**Equus caballus GLRX Glutaredoxin-1**

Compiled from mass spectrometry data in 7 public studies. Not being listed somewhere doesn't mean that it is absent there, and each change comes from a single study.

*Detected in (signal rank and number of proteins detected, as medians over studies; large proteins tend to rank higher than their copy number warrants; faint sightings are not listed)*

yolk sac fluid  rank 230 of 660 (1 study)
left ventricle  rank 820 of 3600 (2 studies, 400 to 1200)
left atrium  rank 820 of 3100 (3 studies, 540 to 1100)
right atrium  rank 970 of 3900 (2 studies, 540 to 1400)
right ventricle  rank 1400 of 4600 (1 study)
superficial digital flexor tendon  rank 2200 of 4600 (1 study)
common digital extensor tendon  rank 2100 of 3800 (1 study)
articular cartilage  rank 1900 of 3000 (1 study)
deep digital flexor tendon  rank 2200 of 3900 (1 study)
myofibroblasts  rank 2200 of 3200 (1 study)